Title: ZMO0442 – HAD-superfamily hydrolase, subfamily IA, variant 3, Zymomonas mobilis

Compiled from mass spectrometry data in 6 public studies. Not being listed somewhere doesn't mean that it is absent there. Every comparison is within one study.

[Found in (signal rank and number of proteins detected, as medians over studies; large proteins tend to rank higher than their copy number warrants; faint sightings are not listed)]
- cultured cells	#560 of 1500 (6 studies, 400 to 740)

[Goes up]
- cell pellets of Zymomonas mobilis ZM4 expressing Caulobacter crescentus glycosyl hydrolase GH3 | cellobiose-adapted growth vs glucose growth | 2.5-fold (n=3)
- cell pellets of Zymomonas mobilis ZM4 expressing Caulobacter crescentus glycosyl hydrolase GH3 | sucrose-adapted growth vs glucose growth | 1.8-fold (n=3)
- extracellular fraction (culture supernatant) of Zymomonas mobilis ZM4 expressing Caulobacter crescentus glycosyl hydrolase GH3 | cellobiose-adapted growth vs glucose growth | 1.8-fold (n=3)
- extracellular fraction (culture supernatant) of Zymomonas mobilis ZM4 expressing Caulobacter crescentus glycosyl hydrolase GH3 | sucrose-adapted growth vs glucose growth | 1.9-fold (n=3)
- Zymomonas mobilis ZM4 cultures grown anaerobically | 100% hydrolysate vs minimal medium | 1.6-fold (n=3)
- Zymomonas mobilis ZM4 cultures grown anaerobically | 0.1 M isobutanol vs untreated minimal medium | 1.9-fold (n=4)
- Zymomonas mobilis ZM4 cultures grown anaerobically | 0.15 M isobutanol vs untreated minimal medium | 2.2-fold (n=4)